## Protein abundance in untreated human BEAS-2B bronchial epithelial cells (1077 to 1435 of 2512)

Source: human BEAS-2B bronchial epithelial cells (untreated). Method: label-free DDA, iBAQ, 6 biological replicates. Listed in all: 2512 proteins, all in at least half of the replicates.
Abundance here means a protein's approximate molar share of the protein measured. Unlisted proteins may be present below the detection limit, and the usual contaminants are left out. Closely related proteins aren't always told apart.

| gene name | description | share (ppm) |
| --- | --- | --- |
| SF3B2 | Splicing factor 3B subunit 2 | 55 |
| PPIL1 | Peptidyl-prolyl cis-trans isomerase-like 1 | 55 |
| PRPS1 | Ribose-phosphate pyrophosphokinase 1 | 55 |
| SKIC8 | Superkiller complex protein 8 | 54 |
| EMC2 | ER membrane protein complex subunit 2 | 54 |
| RBM8A | RNA-binding protein 8A | 54 |
| BCCIP | BRCA2 and CDKN1A-interacting protein | 54 |
| SCD | Stearoyl-CoA desaturase | 54 |
| SNX5 | Sorting nexin-5 | 54 |
| MPZL1 | Myelin protein zero-like protein 1 | 54 |
| IARS1 | Isoleucine--tRNA ligase, cytoplasmic | 54 |
| DDX6 | Probable ATP-dependent RNA helicase DDX6 | 54 |
| TPR | Nucleoprotein TPR | 53 |
| ECI1 | Enoyl-CoA delta isomerase 1, mitochondrial | 53 |
| RTN4 | Reticulon-4 | 53 |
| AHCYL1 | S-adenosylhomocysteine hydrolase-like protein 1 | 53 |
| RBM14 | RNA-binding protein 14 | 53 |
| EIF4G1 | Eukaryotic translation initiation factor 4 gamma 1 | 53 |
| RAE1 | mRNA export factor RAE1 | 53 |
| NUMA1 | Nuclear mitotic apparatus protein 1 | 53 |
| ATG3 | Ubiquitin-like-conjugating enzyme ATG3 | 53 |
| SNX1 | Sorting nexin-1 | 53 |
| TOMM22 | Mitochondrial import receptor subunit TOM22 homolog | 53 |
| P3H1 | Prolyl 3-hydroxylase 1 | 53 |
| GNB4 | Guanine nucleotide-binding protein subunit beta-4 | 52 |
| NDFIP1 | NEDD4 family-interacting protein 1 | 52 |
| AIMP1 | Aminoacyl tRNA synthase complex-interacting multifunctional protein 1 | 52 |
| PFDN5 | Prefoldin subunit 5 | 52 |
| PSMD1 | 26S proteasome non-ATPase regulatory subunit 1 | 52 |
| ZNF428 | Zinc finger protein 428 | 52 |
| ALDH1B1 | Aldehyde dehydrogenase X, mitochondrial | 52 |
| CDC5L | Cell division cycle 5-like protein | 51 |
| SDHA | Succinate dehydrogenase [ubiquinone] flavoprotein subunit, mitochondrial | 51 |
| PPP4R2 | Serine/threonine-protein phosphatase 4 regulatory subunit 2 | 51 |
| PNMA2 | Paraneoplastic antigen Ma2 | 51 |
| DDX39A | ATP-dependent RNA helicase DDX39A | 51 |
| KPNA6 | Importin subunit alpha-7 | 51 |
| TWF1 | Twinfilin-1 | 51 |
| EFHD1 | EF-hand domain-containing protein D1 | 51 |
| IST1 | IST1 homolog | 51 |
| SZRD1 | SUZ RNA-binding domain-containing | 51 |
| SOAT1 | Sterol O-acyltransferase 1 | 51 |
| RRM2 | Ribonucleoside-diphosphate reductase subunit M2 | 51 |
| NUCB2 | Nucleobindin-2 | 50 |
| GALK1 | Galactokinase | 50 |
| CNBP | CCHC-type zinc finger nucleic acid binding protein | 50 |
| EPB41L2 | Band 4.1-like protein 2 | 50 |
| ARPC5L | Actin-related protein 2/3 complex subunit 5-like protein | 50 |
| GSPT1/GSPT2 | Eukaryotic peptide chain release factor GTP-binding subunit ERF3A | 50 |
| AHNAK2 | Protein AHNAK2 | 50 |
| ATP6V0D1 | V-type proton ATPase subunit d 1 | 49 |
| PPP2R5D | Serine/threonine-protein phosphatase 2A 56 kDa regulatory subunit delta isoform | 49 |
| PPID | Peptidyl-prolyl cis-trans isomerase D | 49 |
| RAP1A | Ras-related protein Rap-1A | 49 |
| STT3A | Dolichyl-diphosphooligosaccharide--protein glycosyltransferase subunit STT3A | 49 |
| NOSIP | Nitric oxide synthase-interacting protein | 49 |
| COPB1 | Coatomer subunit beta | 49 |
| FERMT2 | Fermitin family homolog 2 | 49 |
| TPD52 | Tumor protein D52 | 49 |
| AIMP2 | Aminoacyl tRNA synthase complex-interacting multifunctional protein 2 | 49 |
| ARL1 | ADP-ribosylation factor-like protein 1 | 49 |
| GEMIN2 | Gem-associated protein 2 | 49 |
| TBCB | Tubulin-folding cofactor B | 49 |
| MAGOH | Protein mago nashi homolog | 49 |
| DDRGK1 | DDRGK domain-containing protein 1 | 49 |
| SNW1 | SNW domain-containing protein 1 | 48 |
| EIF4B | Eukaryotic translation initiation factor 4B | 48 |
| MAGT1 | Dolichyl-diphosphooligosaccharide--protein glycosyltransferase subunit MAGT1 | 48 |
| MRPS12 | Small ribosomal subunit protein uS12m | 48 |
| SLC7A5 | Large neutral amino acids transporter small subunit 1 | 48 |
| AP1S1 | AP-1 complex subunit sigma-1A | 48 |
| SSR1 | Translocon-associated protein subunit alpha | 48 |
| ATP6V1A | V-type proton ATPase catalytic subunit A | 48 |
| IK | Protein Red | 48 |
| INF2 | Inverted formin-2 | 48 |
| YTHDF2 | YTH domain-containing family protein 2 | 48 |
| GARS1 | Glycine--tRNA ligase | 48 |
| GLOD4 | Glyoxalase domain-containing protein 4 | 48 |
| MYG1 | MYG1 exonuclease | 48 |
| GLRX3 | Glutaredoxin-3 | 48 |
| RSL1D1 | Ribosomal L1 domain-containing protein 1 | 48 |
| SRP9 | Signal recognition particle 9 kDa protein | 47 |
| PLD3 | 5'-3' exonuclease PLD3 | 47 |
| M6PR | Cation-dependent mannose-6-phosphate receptor | 47 |
| HLA-C | HLA class I histocompatibility antigen, C alpha chain | 47 |
| SQSTM1 | Sequestosome-1 | 47 |
| UGGT1 | UDP-glucose:glycoprotein glucosyltransferase 1 | 47 |
| EML4 | Echinoderm microtubule-associated protein-like 4 | 47 |
| NUMB | Protein numb homolog | 47 |
| API5 | Apoptosis inhibitor 5 | 47 |
| IRGQ | Immunity-related GTPase family Q protein | 47 |
| VASP | Vasodilator-stimulated phosphoprotein | 47 |
| SARS1 | Serine--tRNA ligase, cytoplasmic | 47 |
| PCYT2 | Ethanolamine-phosphate cytidylyltransferase | 47 |
| TXNL1 | Thioredoxin-like protein 1 | 47 |
| DIAPH1 | Protein diaphanous homolog 1 | 46 |
| HEXIM1 | Protein HEXIM1 | 46 |
| BID | BH3-interacting domain death agonist | 46 |
| PSMD12 | 26S proteasome non-ATPase regulatory subunit 12 | 46 |
| VBP1 | Prefoldin subunit 3 | 46 |
| SLC25A1 | Tricarboxylate transport protein, mitochondrial | 46 |
| ZRANB2 | Zinc finger Ran-binding domain-containing protein 2 | 46 |
| SEPTIN10 | Septin-10 | 46 |
| UGP2 | UTP--glucose-1-phosphate uridylyltransferase | 46 |
| VPS26A | Vacuolar protein sorting-associated protein 26A | 45 |
| PRKACA | cAMP-dependent protein kinase catalytic subunit alpha | 45 |
| MLEC | Malectin | 45 |
| KPNA4 | Importin subunit alpha-3 | 45 |
| MAP2K1 | Dual specificity mitogen-activated protein kinase kinase 1 | 45 |
| PCNP | PEST proteolytic signal-containing nuclear protein | 45 |
| ACP1 | Low molecular weight phosphotyrosine protein phosphatase | 45 |
| SELENOF | Selenoprotein F | 44 |
| P4HA1 | Prolyl 4-hydroxylase subunit alpha-1 | 44 |
| WARS1 | Tryptophan--tRNA ligase, cytoplasmic | 44 |
| GNPDA1 | Glucosamine-6-phosphate deaminase 1 | 44 |
| ACADVL | Very long-chain specific acyl-CoA dehydrogenase, mitochondrial | 44 |
| NCSTN | Nicastrin | 44 |
| MTARC2/MTARC1 | Mitochondrial amidoxime reducing component 2 | 44 |
| SMC1A | Structural maintenance of chromosomes protein 1A | 43 |
| MAP1LC3B/MAP1LC3B2 | Microtubule-associated protein 1 light chain 3 beta | 43 |
| NGDN | Neuroguidin | 43 |
| FKBP9 | Peptidyl-prolyl cis-trans isomerase FKBP9 | 43 |
| GOT1 | Aspartate aminotransferase, cytoplasmic | 43 |
| ACADM | Medium-chain specific acyl-CoA dehydrogenase, mitochondrial | 43 |
| CTNNB1 | Catenin beta-1 | 43 |
| PSMD6 | 26S proteasome non-ATPase regulatory subunit 6 | 43 |
| RABAC1 | Prenylated Rab acceptor protein 1 | 43 |
| TRAP1 | Heat shock protein 75 kDa, mitochondrial | 43 |
| UBA2 | SUMO-activating enzyme subunit 2 | 43 |
| NUDCD2 | NudC domain-containing protein 2 | 43 |
| JPT2 | Jupiter microtubule associated homolog 2 | 43 |
| LGALS3BP | Galectin-3-binding protein | 43 |
| HNRNPH2 | Heterogeneous nuclear ribonucleoprotein H2 | 42 |
| TACO1 | Translational activator of cytochrome c oxidase 1 | 42 |
| TRIR | Telomerase RNA component interacting RNase | 42 |
| GCLM | Glutamate--cysteine ligase regulatory subunit | 42 |
| HADH | Hydroxyacyl-coenzyme A dehydrogenase, mitochondrial | 42 |
| SHMT1 | Serine hydroxymethyltransferase, cytosolic | 42 |
| ENAH | Protein enabled homolog | 42 |
| EWSR1 | RNA-binding protein EWS | 42 |
| GFUS | GDP-L-fucose synthase | 42 |
| PPME1 | Protein phosphatase methylesterase 1 | 42 |
| FLOT1 | Flotillin-1 | 42 |
| SNRNP40 | U5 small nuclear ribonucleoprotein 40 kDa protein | 42 |
| TAPBP | Tapasin | 42 |
| COPS4 | COP9 signalosome complex subunit 4 | 42 |
| AHSA1 | Activator of 90 kDa heat shock protein ATPase homolog 1 | 42 |
| HACD2 | Very-long-chain (3R)-3-hydroxyacyl-CoA dehydratase 2 | 41 |
| DYNC1LI2 | Cytoplasmic dynein 1 light intermediate chain 2 | 41 |
| GFPT1 | Glutamine--fructose-6-phosphate aminotransferase [isomerizing] 1 | 41 |
| ARPC2 | Actin-related protein 2/3 complex subunit 2 | 41 |
| UBL4A | Ubiquitin-like protein 4A | 41 |
| SPCS2 | Signal peptidase complex subunit 2 | 41 |
| CIAO2B | Cytosolic iron-sulfur assembly component 2B | 41 |
| DYNC1I2 | Cytoplasmic dynein 1 intermediate chain 2 | 41 |
| LAGE3 | EKC/KEOPS complex subunit LAGE3 | 41 |
| EPHX1 | Epoxide hydrolase 1 | 41 |
| TFAM | Transcription factor A, mitochondrial | 41 |
| PRCP | Lysosomal Pro-X carboxypeptidase | 41 |
| RDH11 | Retinol dehydrogenase 11 | 40 |
| ARL8B | ADP-ribosylation factor-like protein 8B | 40 |
| TIAL1 | Nucleolysin TIAR | 40 |
| PSPH | Phosphoserine phosphatase | 40 |
| TSN | Translin | 40 |
| SRSF9 | Serine/arginine-rich splicing factor 9 | 40 |
| SUSD2 | Sushi domain-containing protein 2 | 40 |
| PGM3 | Phosphoacetylglucosamine mutase | 40 |
| PPP1R7 | Protein phosphatase 1 regulatory subunit 7 | 39 |
| GMPS | GMP synthase [glutamine-hydrolyzing] | 39 |
| RNPEP | Aminopeptidase B | 39 |
| RFC4 | Replication factor C subunit 4 | 39 |
| HMOX2 | Heme oxygenase 2 | 39 |
| GRN | Progranulin | 39 |
| SEC61A1/SEC61A2 | Protein transport protein Sec61 subunit alpha isoform 1 | 39 |
| NOP2 | 28S rRNA (cytosine(4447)-C(5))-methyltransferase | 39 |
| HSDL2 | Hydroxysteroid dehydrogenase-like protein 2 | 39 |
| COLGALT1 | Procollagen galactosyltransferase 1 | 39 |
| VARS1 | Valine--tRNA ligase | 39 |
| UPP1 | Uridine phosphorylase 1 | 39 |
| SYNJ2BP | Synaptojanin-2-binding protein | 39 |
| WDR77 | Methylosome protein WDR77 | 39 |
| ABHD14B | Putative protein-lysine deacylase ABHD14B | 39 |
| SNAP23 | Synaptosomal-associated protein 23 | 39 |
| IPO7 | Importin-7 | 38 |
| NNMT | Nicotinamide N-methyltransferase | 38 |
| DNAJA2 | DnaJ homolog subfamily A member 2 | 38 |
| SRI | Sorcin | 38 |
| SLC16A1 | Monocarboxylate transporter 1 | 38 |
| C11orf98 | Uncharacterized protein C11orf98 | 38 |
| DTYMK | Thymidylate kinase | 38 |
| PFDN6 | Prefoldin subunit 6 | 38 |
| ARPC1A | Actin-related protein 2/3 complex subunit 1A | 38 |
| SMC2 | Structural maintenance of chromosomes protein 2 | 38 |
| NRAS/KRAS/HRAS | GTPase NRas | 38 |
| UBE2I | SUMO-conjugating enzyme UBC9 | 38 |
| GSTK1 | Glutathione S-transferase kappa 1 | 38 |
| YKT6 | Synaptobrevin homolog YKT6 | 38 |
| SPTLC1 | Serine palmitoyltransferase 1 | 38 |
| PNPO | Pyridoxine-5'-phosphate oxidase | 38 |
| TRA2A | Transformer-2 protein homolog alpha | 38 |
| NAXE | NAD(P)H-hydrate epimerase | 38 |
| ADISSP | Adipose-secreted signaling protein | 38 |
| ARHGAP1 | Rho GTPase-activating protein 1 | 38 |
| NNT | NAD(P) transhydrogenase, mitochondrial | 37 |
| GMPPB | Mannose-1-phosphate guanylyltransferase catalytic subunit beta | 37 |
| COPS2 | COP9 signalosome complex subunit 2 | 37 |
| CSDE1 | Cold shock domain-containing protein E1 | 37 |
| RCC2 | Protein RCC2 | 37 |
| HK1 | Hexokinase-1 | 37 |
| COASY | Bifunctional coenzyme A synthase | 37 |
| AP3S1 | AP-3 complex subunit sigma-1 | 37 |
| TSG101 | Tumor susceptibility gene 101 protein | 37 |
| MCAM | Cell surface glycoprotein MUC18 | 37 |
| PRKAR2A | cAMP-dependent protein kinase type II-alpha regulatory subunit | 37 |
| PNP | Purine nucleoside phosphorylase | 37 |
| FTSJ3 | pre-rRNA 2'-O-ribose RNA methyltransferase FTSJ3 | 37 |
| DNAJC7 | DnaJ homolog subfamily C member 7 | 37 |
| AP2S1 | AP-2 complex subunit sigma | 37 |
| RALA | Ras-related protein Ral-A | 37 |
| TOMM70 | Mitochondrial import receptor subunit TOM70 | 37 |
| HM13 | Signal peptide peptidase | 37 |
| COX20 | Cytochrome c oxidase assembly protein COX20, mitochondrial | 37 |
| PRPSAP1 | Phosphoribosyl pyrophosphate synthase-associated protein 1 | 37 |
| SNX12 | Sorting nexin-12 | 37 |
| SEC23A | Protein transport protein Sec23A | 36 |
| SFXN1 | Sideroflexin-1 | 36 |
| NECAP2 | Adaptin ear-binding coat-associated protein 2 | 36 |
| EXOSC3 | Exosome complex component RRP40 | 36 |
| KRT19 | Keratin, type I cytoskeletal 19 | 36 |
| MAGOHB | Protein mago nashi homolog 2 | 36 |
| COPS7B | COP9 signalosome complex subunit 7b | 36 |
| GSDMD | Gasdermin-D | 36 |
| OTUB1 | Ubiquitin thioesterase OTUB1 | 36 |
| MAP2K2 | Dual specificity mitogen-activated protein kinase kinase 2 | 36 |
| THUMPD1 | THUMP domain-containing protein 1 | 36 |
| THEM6 | Protein THEM6 | 36 |
| CRYZ | Quinone oxidoreductase | 36 |
| PPL | Periplakin | 36 |
| FKBP8 | Peptidyl-prolyl cis-trans isomerase FKBP8 | 36 |
| AGFG1 | Arf-GAP domain and FG repeat-containing protein 1 | 36 |
| IFI16 | Gamma-interferon-inducible protein 16 | 36 |
| PYM1 | Partner of Y14 and mago | 36 |
| PSMD3 | 26S proteasome non-ATPase regulatory subunit 3 | 36 |
| SAFB | Scaffold attachment factor B1 | 35 |
| SF3B3 | Splicing factor 3B subunit 3 | 35 |
| PIH1D1 | PIH1 domain-containing protein 1 | 35 |
| STX8 | Syntaxin-8 | 35 |
| SERINC1 | Serine incorporator 1 | 35 |
| BABAM1 | BRISC and BRCA1-A complex member 1 | 35 |
| BET1 | BET1 homolog | 35 |
| SWAP70 | Switch-associated protein 70 | 35 |
| MBOAT7 | Membrane-bound acylglycerophosphatidylinositol O-acyltransferase MBOAT7 | 35 |
| TOMM6 | Mitochondrial import receptor subunit TOM6 homolog | 35 |
| ANLN | Anillin | 35 |
| PIGT | GPI transamidase component PIG-T | 35 |
| RAB34 | Ras-related protein Rab-34 | 35 |
| SRSF4 | Serine/arginine-rich splicing factor 4 | 35 |
| PPIC | Peptidyl-prolyl cis-trans isomerase C | 34 |
| MRPL40 | Large ribosomal subunit protein mL40 | 34 |
| ALG5 | Dolichyl-phosphate beta-glucosyltransferase | 34 |
| NUCKS1 | Nuclear ubiquitous casein and cyclin-dependent kinase substrate 1 | 34 |
| SUCLA2 | Succinate--CoA ligase [ADP-forming] subunit beta, mitochondrial | 34 |
| UBA5 | Ubiquitin-like modifier-activating enzyme 5 | 34 |
| VTI1B | Vesicle transport through interaction with t-SNAREs homolog 1B | 34 |
| ISYNA1 | Inositol-3-phosphate synthase 1 | 34 |
| MESD | LRP chaperone MESD | 34 |
| HS1BP3 | HCLS1-binding protein 3 | 34 |
| GNAI3 | Guanine nucleotide-binding protein G(i) subunit alpha-3 | 34 |
| GNAS | Guanine nucleotide-binding protein G(s) subunit alpha isoforms XLas | 34 |
| ERO1A | ERO1-like protein alpha | 34 |
| GRB2 | Growth factor receptor-bound protein 2 | 34 |
| SF3A2 | Splicing factor 3A subunit 2 | 34 |
| LYPLA1 | Acyl-protein thioesterase 1 | 34 |
| CPNE1 | Copine-1 | 34 |
| DDAH1 | N(G),N(G)-dimethylarginine dimethylaminohydrolase 1 | 34 |
| THYN1 | Thymocyte nuclear protein 1 | 34 |
| TESK2 | Dual specificity testis-specific protein kinase 2 | 33 |
| EIF4G2 | Eukaryotic translation initiation factor 4 gamma 2 | 33 |
| MFSD10 | Major facilitator superfamily domain-containing protein 10 | 33 |
| NSF | Vesicle-fusing ATPase | 33 |
| ARL2 | ADP-ribosylation factor-like protein 2 | 33 |
| TOR1AIP1 | Torsin-1A-interacting protein 1 | 33 |
| EFEMP1 | EGF-containing fibulin-like extracellular matrix protein 1 | 33 |
| GAA | Lysosomal alpha-glucosidase | 33 |
| RETSAT | All-trans-retinol 13,14-reductase | 33 |
| CAMK2D/CAMK2A | Calcium/calmodulin-dependent protein kinase type II subunit delta | 33 |
| CSNK2B | Casein kinase II subunit beta | 33 |
| STX12 | Syntaxin-12 | 33 |
| TUBG2/TUBG1 | Tubulin gamma-2 chain | 33 |
| TUBB2A | Tubulin beta-2A chain | 33 |
| IPO9 | Importin-9 | 33 |
| CENPV | Centromere protein V | 33 |
| LRPAP1 | Alpha-2-macroglobulin receptor-associated protein | 33 |
| OTUD6B | Deubiquitinase OTUD6B | 32 |
| EHD2 | EH domain-containing protein 2 | 32 |
| TRAPPC3 | Trafficking protein particle complex subunit 3 | 32 |
| STT3B | Dolichyl-diphosphooligosaccharide--protein glycosyltransferase subunit STT3B | 32 |
| PEPD | Xaa-Pro dipeptidase | 32 |
| TNFAIP8 | Tumor necrosis factor alpha-induced protein 8 | 32 |
| STXBP1 | Syntaxin-binding protein 1 | 32 |
| TIMM50 | Mitochondrial import inner membrane translocase subunit TIM50 | 32 |
| DFFA | DNA fragmentation factor subunit alpha | 32 |
| SMARCE1 | SWI/SNF-related matrix-associated actin-dependent regulator of chromatin subfamily E member 1 | 32 |
| UBQLN2 | Ubiquilin-2 | 32 |
| VPS29 | Vacuolar protein sorting-associated protein 29 | 32 |
| CD2AP | CD2-associated protein | 32 |
| SCRN1 | Secernin-1 | 32 |
| AP3M1/AP3M2 | AP-3 complex subunit mu-1 | 32 |
| PPP1R12A | Protein phosphatase 1 regulatory subunit 12A | 32 |
| PSMD10 | 26S proteasome non-ATPase regulatory subunit 10 | 32 |
| ME1 | NADP-dependent malic enzyme | 32 |
| TMX3 | Protein disulfide-isomerase TMX3 | 32 |
| ZMPSTE24 | CAAX prenyl protease 1 homolog | 32 |
| CPNE3 | Copine-3 | 31 |
| NIFK | MKI67 FHA domain-interacting nucleolar phosphoprotein | 31 |
| MTDH | Protein LYRIC | 31 |
| NUP62 | Nuclear pore glycoprotein p62 | 31 |
| DDX1 | ATP-dependent RNA helicase DDX1 | 31 |
| NELFE | Negative elongation factor E | 31 |
| ACIN1 | Apoptotic chromatin condensation inducer in the nucleus | 31 |
| CHLSN | Protein cholesin | 31 |
| FKBP10 | Peptidyl-prolyl cis-trans isomerase FKBP10 | 31 |
| RRAS | Ras-related protein R-Ras | 31 |
| NDFIP2 | NEDD4 family-interacting protein 2 | 31 |
| PNN | Pinin | 31 |
| GATD3 | Glutamine amidotransferase-like class 1 domain-containing protein 3, mitochondrial | 31 |
| XPNPEP1 | Xaa-Pro aminopeptidase 1 | 31 |
| CYC1 | Cytochrome c1, heme protein, mitochondrial | 31 |
| PPP2R2A | Serine/threonine-protein phosphatase 2A 55 kDa regulatory subunit B alpha isoform | 31 |
| FAM98B | Protein FAM98B | 31 |
| FAM114A2 | Protein FAM114A2 | 31 |
| NOLC1 | Nucleolar and coiled-body phosphoprotein 1 | 31 |
| ALDH1A1 | Aldehyde dehydrogenase 1A1 | 30 |
| SMC4 | Structural maintenance of chromosomes protein 4 | 30 |
| KYAT3 | Kynurenine--oxoglutarate transaminase 3 | 30 |
| PRMT5 | Protein arginine N-methyltransferase 5 | 30 |
| TOP1 | DNA topoisomerase 1 | 30 |
| DNAJB4 | DnaJ homolog subfamily B member 4 | 30 |
| RAB3B | Ras-related protein Rab-3B | 30 |
| EXOSC7 | Exosome complex component RRP42 | 30 |
| NUP93 | Nuclear pore complex protein Nup93 | 30 |
| GALNT2 | Polypeptide N-acetylgalactosaminyltransferase 2 | 30 |
| MRPL2 | Large ribosomal subunit protein uL2m | 30 |
| RBM4 | RNA-binding protein 4 | 30 |
| GNL1 | Guanine nucleotide-binding protein-like 1 | 30 |
| CROCC | Rootletin | 30 |
| CELF1 | CUGBP Elav-like family member 1 | 30 |
| POLDIP3 | Polymerase delta-interacting protein 3 | 30 |
| IMPA1 | Inositol monophosphatase 1 | 29 |
| BRK1 | Protein BRICK1 | 29 |
| TFG | Protein TFG | 29 |
| RNASEH2A | Ribonuclease H2 subunit A | 29 |
| EMG1 | Ribosomal RNA small subunit methyltransferase NEP1 | 29 |
| CARHSP1 | Calcium-regulated heat-stable protein 1 | 29 |
| TCEAL3/TCEAL6/TCEAL5 | Transcription elongation factor A protein-like 3 | 29 |
| LAMC1 | Laminin subunit gamma-1 | 29 |
| ACAA1 | 3-ketoacyl-CoA thiolase, peroxisomal | 29 |
| AIFM1 | Apoptosis-inducing factor 1, mitochondrial | 29 |
| ANXA3 | Annexin A3 | 29 |